# ubiK – Ubiquinone biosynthesis accessory factor UbiK, Pseudomonas aeruginosa [Q9HTR5]

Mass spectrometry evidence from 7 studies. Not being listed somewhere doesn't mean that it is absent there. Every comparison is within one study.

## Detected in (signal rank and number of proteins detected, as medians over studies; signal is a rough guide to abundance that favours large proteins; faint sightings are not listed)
* cultured cells (Pseudomonas aeruginosa with Pseudomonas phage phiKZ) — rank 1100 of 3000 (2 studies, 900 to 1300)
* cultured cells — rank 1300 of 3300 (5 studies, 610 to 2400)
* cultured cells (Pseudomonas aeruginosa with Pseudomonas phage WCHPA-P1) — rank 2300 of 3400 (1 study)

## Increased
* hydrogen peroxide (2 h) vs untreated 2 h control — Pseudomonas aeruginosa clinical isolate LESB58 grown in cation-adjusted Mueller-Hinton broth — 1.9x (n=4)

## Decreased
* nutrient-replete growth vs 48 h nitrogen starvation — Pseudomonas aeruginosa UCBPP-PA14 cells in MOPS minimal medium — 3.3x (n=4)